**ATP6V1A (Uncharacterized protein), Cavia porcellus**

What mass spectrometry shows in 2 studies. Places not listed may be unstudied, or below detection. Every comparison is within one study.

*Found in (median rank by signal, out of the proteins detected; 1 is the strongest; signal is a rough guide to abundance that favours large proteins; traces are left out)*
* retina	no. 110 of 6600 (1 study)
* choroid	no. 380 of 6700 (1 study)
* sclera	no. 550 of 6100 (1 study)
* cochlea	no. 250 of 1300 (1 study)